**6,8-Dihydroxypurine**

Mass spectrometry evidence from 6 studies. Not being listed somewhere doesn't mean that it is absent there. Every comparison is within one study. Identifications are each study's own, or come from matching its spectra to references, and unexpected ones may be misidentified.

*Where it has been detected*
• feces (Homo sapiens): 3 studies
• blood plasma (Homo sapiens): 1 study
• thyroid (Homo sapiens): 1 study
• vitreous humor (Homo sapiens): 1 study
• blood plasma (Mus musculus): 1 study
• feces (microbial community with Homo sapiens): 1 study

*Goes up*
• age 24 months vs birth, in feces of infants and young children: 3.9x (n=40)

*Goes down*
• high-fat diet vs chow diet, in cardiac puncture plasma of male C57BL/6J mice: 2.4x (n=8)
• exclusive enteral nutrition diet vs omnivore diet, in stool of healthy adult volunteers: 2x (n=10)